PF3D7_1226700 – U3 small nucleolar RNA-interacting protein 2, putative, Plasmodium falciparum [Q8I5F1]

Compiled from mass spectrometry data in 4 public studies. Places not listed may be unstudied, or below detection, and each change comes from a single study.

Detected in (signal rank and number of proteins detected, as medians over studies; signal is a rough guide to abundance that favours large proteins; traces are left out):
- cultured cells: no. 1800 of 3800 (2 studies, 950 to 2600)
- gametocytes: no. 2000 of 4300 (1 study)
- cultured cells (Plasmodium falciparum with Homo sapiens): no. 1700 of 2600 (1 study)
- asexual blood stage (Plasmodium falciparum with Homo sapiens): no. 2900 of 5900 (1 study)